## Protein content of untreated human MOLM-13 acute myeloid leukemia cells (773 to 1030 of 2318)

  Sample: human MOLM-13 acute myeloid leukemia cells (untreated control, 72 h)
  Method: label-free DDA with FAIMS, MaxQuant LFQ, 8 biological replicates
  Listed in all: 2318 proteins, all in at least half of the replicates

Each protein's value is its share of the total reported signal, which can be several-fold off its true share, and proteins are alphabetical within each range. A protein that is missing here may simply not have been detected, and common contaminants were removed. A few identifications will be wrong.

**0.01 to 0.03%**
  AAAS – Aladin
  ABCF1 – ATP-binding cassette sub-family F member 1
  ACACA – Acetyl-CoA carboxylase 1
  ACTR1A – Alpha-centractin
  ADA – Adenosine deaminase
  ADAR – Double-stranded RNA-specific adenosine deaminase
  ADK – Adenosine kinase
  ADPGK – ADP-dependent glucokinase
  AIP – AH receptor-interacting protein
  ALDH18A1 – Delta-1-pyrroline-5-carboxylate synthase
  ANP32E – Acidic leucine-rich nuclear phosphoprotein 32 family member E
  AP2A1 – AP-2 complex subunit alpha-1
  AP2B1 – AP-2 complex subunit beta
  API5 – Apoptosis inhibitor 5
  APMAP – Adipocyte plasma membrane-associated protein
  APPL1 – DCC-interacting protein 13-alpha
  ARCN1 – Coatomer subunit delta
  ARHGAP1 – Rho GTPase-activating protein 1
  ARHGAP4 – Rho GTPase-activating protein 4
  ARHGEF6 – Rho guanine nucleotide exchange factor 6
  ARSB – Arylsulfatase B
  ATP1A1 – Sodium/potassium-transporting ATPase subunit alpha-1
  ATP2A2 – Sarcoplasmic/endoplasmic reticulum calcium ATPase 2
  ATP6V1A – V-type proton ATPase catalytic subunit A
  ATP6V1E1 – V-type proton ATPase subunit E 1
  ATXN10 – Ataxin-10
  AZU1 – Azurocidin
  BAZ1B – Tyrosine-protein kinase BAZ1B
  BCL2 – Apoptosis regulator Bcl-2
  BCLAF1 – Bcl-2-associated transcription factor 1
  BOLA2 – BolA-like protein 2
  BRAT1 – Integrator complex assembly factor BRAT1
  CAND1 – Cullin-associated NEDD8-dissociated protein 1
  CAPZA2 – F-actin-capping protein subunit alpha-2
  CBX3 – Chromobox protein homolog 3
  CCDC47 – PAT complex subunit CCDC47
  CDC5L – Cell division cycle 5-like protein
  CELF2 – CUGBP Elav-like family member 2
  CIAPIN1 – Anamorsin
  CLUH – Clustered mitochondria protein homolog
  CMPK1 – UMP-CMP kinase
  COPE – Coatomer subunit epsilon
  COPS4 – COP9 signalosome complex subunit 4
  CORO1C – Coronin-1C
  COX4I1 – Cytochrome c oxidase subunit 4 isoform 1, mitochondrial
  CPSF1 – Cleavage and polyadenylation specificity factor subunit 1
  CPSF2 – Cleavage and polyadenylation specificity factor subunit 2
  CTSC – Dipeptidyl peptidase 1
  CUL2 – Cullin-2
  DACH1 – Dachshund homolog 1
  DBNL – Drebrin-like protein
  DDOST – Dolichyl-diphosphooligosaccharide--protein glycosyltransferase 48 kDa subunit
  DDRGK1 – DDRGK domain-containing protein 1
  DDT/DDTL – D-dopachrome decarboxylase
  DDX1 – ATP-dependent RNA helicase DDX1
  DDX42 – ATP-dependent RNA helicase DDX42
  DEK – Protein DEK
  DGKZ – Diacylglycerol kinase zeta
  DHPS – Deoxyhypusine synthase
  DHX30 – ATP-dependent RNA helicase DHX30
  DIS3 – Exosome complex exonuclease RRP44
  DLAT – Dihydrolipoyllysine-residue acetyltransferase component of pyruvate dehydrogenase complex, mitochondrial
  DLST – Dihydrolipoyllysine-residue succinyltransferase component of 2-oxoglutarate dehydrogenase complex, mitochondrial
  DNAJC7 – DnaJ homolog subfamily C member 7
  DNM2 – Dynamin-2
  DOCK8 – Dedicator of cytokinesis protein 8
  DOHH – Deoxyhypusine hydroxylase
  DPP7 – Dipeptidyl peptidase 2
  DRG1 – Developmentally-regulated GTP-binding protein 1
  EIF3I – Eukaryotic translation initiation factor 3 subunit I
  EIF4A2 – Eukaryotic initiation factor 4A-II
  EIF4B – Eukaryotic translation initiation factor 4B
  ELAC2 – Zinc phosphodiesterase ELAC protein 2
  ERLIN1 – Erlin-1
  ERP29 – Endoplasmic reticulum resident protein 29
  EXOSC7 – Exosome complex component RRP42
  FAF1 – FAS-associated factor 1
  FAH – Fumarylacetoacetase
  FARSB – Phenylalanine--tRNA ligase beta subunit
  FDFT1 – Squalene synthase
  FLOT1 – Flotillin-1
  G6PD – Glucose-6-phosphate 1-dehydrogenase
  GALK1 – Galactokinase
  GALM – Galactose mutarotase
  GCN1 – Stalled ribosome sensor GCN1
  GFUS – GDP-L-fucose synthase
  GGH – Gamma-glutamyl hydrolase
  GNAI3 – Guanine nucleotide-binding protein G(i) subunit alpha-3
  GPX1 – Glutathione peroxidase 1
  GSPT1 – Eukaryotic peptide chain release factor GTP-binding subunit ERF3A
  GSTK1 – Glutathione S-transferase kappa 1
  GTF2F2 – General transcription factor IIF subunit 2
  HARS1 – Histidine--tRNA ligase, cytoplasmic
  HCK – Tyrosine-protein kinase HCK
  HEXB – Beta-hexosaminidase subunit beta
  HPDL – 4-hydroxyphenylpyruvate dioxygenase-like protein
  HPRT1 – Hypoxanthine-guanine phosphoribosyltransferase
  HSD17B11 – Estradiol 17-beta-dehydrogenase 11
  HSPA14 – Heat shock 70 kDa protein 14
  HSPBP1 – Hsp70-binding protein 1
  IARS2 – Isoleucine--tRNA ligase, mitochondrial
  IKBKG – NF-kappa-B essential modulator
  IKZF1 – DNA-binding protein Ikaros
  INPP5D – Phosphatidylinositol 3,4,5-trisphosphate 5-phosphatase 1
  IPO4 – Importin-4
  KTN1 – Kinectin
  LAP3 – Cytosol aminopeptidase
  LMNB2 – Lamin-B2
  LPXN – Leupaxin
  LSM3 – U6 snRNA-associated Sm-like protein LSm3
  LTA4H – Leukotriene A-4 hydrolase
  LYN – Tyrosine-protein kinase Lyn
  MDH1 – Malate dehydrogenase, cytoplasmic
  MEMO1 – Protein MEMO1
  METAP1 – Methionine aminopeptidase 1
  MRPL4 – Large ribosomal subunit protein uL4m
  MRPL45 – Large ribosomal subunit protein mL45
  MRPS2 – Small ribosomal subunit protein uS2m
  MRPS22 – Small ribosomal subunit protein mS22
  MYBBP1A – Myb-binding protein 1A
  MYO18A – Unconventional myosin-XVIIIa
  MYO1F – Unconventional myosin-If
  NAA10 – N-alpha-acetyltransferase 10
  NAMPT – Nicotinamide phosphoribosyltransferase
  NAPRT – Nicotinate phosphoribosyltransferase
  NCDN – Neurochondrin
  NCLN – BOS complex subunit NCLN
  NDRG1 – Protein NDRG1
  NDUFA12 – NADH dehydrogenase [ubiquinone] 1 alpha subcomplex subunit 12
  NDUFB8 – NADH dehydrogenase [ubiquinone] 1 beta subcomplex subunit 8, mitochondrial
  NDUFS2 – NADH dehydrogenase [ubiquinone] iron-sulfur protein 2, mitochondrial
  NDUFS3 – NADH dehydrogenase [ubiquinone] iron-sulfur protein 3, mitochondrial
  NNT – NAD(P) transhydrogenase, mitochondrial
  NOL6 – Nucleolar protein 6
  NOMO3/NOMO2/NOMO1 – BOS complex subunit NOMO3
  NOP56 – Nucleolar protein 56
  NSF – Vesicle-fusing ATPase
  NSUN5 – 28S rRNA (cytosine-C(5))-methyltransferase
  NUCB2 – Nucleobindin-2
  NUDT19 – Acyl-coenzyme A diphosphatase NUDT19
  NUP107 – Nuclear pore complex protein Nup107
  NUP160 – Nuclear pore complex protein Nup160
  NUP50 – Nuclear pore complex protein Nup50
  NUP88 – Nuclear pore complex protein Nup88
  NUP93 – Nuclear pore complex protein Nup93
  OGDH – 2-oxoglutarate dehydrogenase complex component E1
  OSBP – Oxysterol-binding protein 1
  PDCD10 – Programmed cell death protein 10
  PDCD6IP – Programmed cell death 6-interacting protein
  PDIA4 – Protein disulfide-isomerase A4
  PEPD – Xaa-Pro dipeptidase
  PFKP – ATP-dependent 6-phosphofructokinase, platelet type
  PITPNB – Phosphatidylinositol transfer protein beta isoform
  POLR2B – DNA-directed RNA polymerase II subunit RPB2
  PPA2 – Inorganic pyrophosphatase 2, mitochondrial
  PPM1G – Protein phosphatase 1G
  PPP1CA – Serine/threonine-protein phosphatase PP1-alpha catalytic subunit
  PPP1CB – Serine/threonine-protein phosphatase PP1-beta catalytic subunit
  PPP1R27 – Protein phosphatase 1 regulatory subunit 27
  PPP1R7 – Protein phosphatase 1 regulatory subunit 7
  PRKAR2A – cAMP-dependent protein kinase type II-alpha regulatory subunit
  PRPF3 – U4/U6 small nuclear ribonucleoprotein Prp3
  PRPF4 – U4/U6 small nuclear ribonucleoprotein Prp4
  PSMA2 – Proteasome subunit alpha type-2
  PSMA6 – Proteasome subunit alpha type-6
  PSMC2 – 26S proteasome regulatory subunit 7
  PSMC4 – 26S proteasome regulatory subunit 6B
  PSMD13 – 26S proteasome non-ATPase regulatory subunit 13
  PSMD3 – 26S proteasome non-ATPase regulatory subunit 3
  PSMD4 – 26S proteasome non-ATPase regulatory subunit 4
  PSMF1 – Proteasome inhibitor PI31 subunit
  PSPH – Phosphoserine phosphatase
  PTPN11 – Tyrosine-protein phosphatase non-receptor type 11
  PWP1 – Periodic tryptophan protein 1 homolog
  PYGB – Glycogen phosphorylase, brain form
  QTRT2 – Queuine tRNA-ribosyltransferase accessory subunit 2
  RAB10 – Ras-related protein Rab-10
  RAB1B/RAB1C – Ras-related protein Rab-1B
  RANGAP1 – Ran GTPase-activating protein 1
  RAP1GDS1 – Rap1 GTPase-GDP dissociation stimulator 1
  RARS1 – Arginine--tRNA ligase, cytoplasmic
  RAVER1 – Ribonucleoprotein PTB-binding 1
  RBM25 – RNA-binding protein 25
  RBM4 – RNA-binding protein 4
  RCSD1 – CapZ-interacting protein
  REPS1 – RalBP1-associated Eps domain-containing protein 1
  RING1 – E3 ubiquitin-protein ligase RING1
  RNPS1 – RNA-binding protein with serine-rich domain 1
  RPA3 – Replication protein A 14 kDa subunit
  RPE – Ribulose-phosphate 3-epimerase
  RPL10A – Large ribosomal subunit protein uL1
  RPL24 – Large ribosomal subunit protein eL24
  RPL31 – Large ribosomal subunit protein eL31
  RPP30 – Ribonuclease P protein subunit p30
  RPS14 – Small ribosomal subunit protein uS11
  RRM1 – Ribonucleoside-diphosphate reductase large subunit
  RRP9 – U3 small nucleolar RNA-interacting protein 2
  RTCB – RNA-splicing ligase RtcB homolog
  SARNP – SAP domain-containing ribonucleoprotein
  SARS1 – Serine--tRNA ligase, cytoplasmic
  SART1 – U4/U6.U5 tri-snRNP-associated protein 1
  SCAMP3 – Secretory carrier-associated membrane protein 3
  SEC23IP – SEC23-interacting protein
  SEC24D – Protein transport protein Sec24D
  SEPHS1 – Selenide, water dikinase 1
  SEPTIN7 – Septin-7
  SETD3 – Actin-histidine N-methyltransferase
  SF3B3 – Splicing factor 3B subunit 3
  SF3B6 – Splicing factor 3B subunit 6
  SLC29A1 – Equilibrative nucleoside transporter 1
  SLC4A1AP – Kanadaptin
  SMARCD2 – SWI/SNF-related matrix-associated actin-dependent regulator of chromatin subfamily D member 2
  SMC4 – Structural maintenance of chromosomes protein 4
  SNX27 – Sorting nexin-27
  SNX5 – Sorting nexin-5
  SPCS2 – Signal peptidase complex subunit 2
  SPTAN1 – Spectrin alpha chain, non-erythrocytic 1
  SPTBN1 – Spectrin beta chain, non-erythrocytic 1
  SQSTM1 – Sequestosome-1
  SRP68 – Signal recognition particle subunit SRP68
  SRPK1 – SRSF protein kinase 1
  SRSF5 – Serine/arginine-rich splicing factor 5
  SSBP1 – Single-stranded DNA-binding protein, mitochondrial
  SSRP1 – FACT complex subunit SSRP1
  STMN1/STMN2 – Stathmin
  STXBP2 – Syntaxin-binding protein 2
  SUPT5H – Transcription elongation factor SPT5
  TBL2 – Transducin beta-like protein 2
  TELO2 – Telomere length regulation protein TEL2 homolog
  TFAM – Transcription factor A, mitochondrial
  THRAP3 – Thyroid hormone receptor-associated protein 3
  TMED10 – Transmembrane emp24 domain-containing protein 10
  TMPO – Lamina-associated polypeptide 2, isoform alpha
  TOE1 – Target of EGR1 protein 1
  TOMM22 – Mitochondrial import receptor subunit TOM22 homolog
  TOP1 – DNA topoisomerase 1
  TOP2A – DNA topoisomerase 2-alpha
  TPM4 – Tropomyosin alpha-4 chain
  TRIM25 – E3 ubiquitin/ISG15 ligase TRIM25
  TRIP6 – Thyroid receptor-interacting protein 6
  TRMT1 – tRNA (guanine(26)-N(2))-dimethyltransferase
  U2SURP – U2 snRNP-associated SURP motif-containing protein
  UBXN1 – UBX domain-containing protein 1
  UCHL3 – Ubiquitin carboxyl-terminal hydrolase isozyme L3
  UHRF1 – E3 ubiquitin-protein ligase UHRF1
  UNC13D – Protein unc-13 homolog D
  UROD – Uroporphyrinogen decarboxylase
  USO1 – General vesicular transport factor p115
  USP5 – Ubiquitin carboxyl-terminal hydrolase 5
  VASP – Vasodilator-stimulated phosphoprotein
  VDAC3 – Non-selective voltage-gated ion channel VDAC3
  WTAP – Pre-mRNA-splicing regulator WTAP
  XPO5 – Exportin-5
  YBX3 – Y-box-binding protein 3
  ZBTB7A – Zinc finger and BTB domain-containing protein 7A
  ZC3H15 – Zinc finger CCCH domain-containing protein 15
  ZC3HAV1 – Zinc finger CCCH-type antiviral protein 1
  ZFAND1 – AN1-type zinc finger protein 1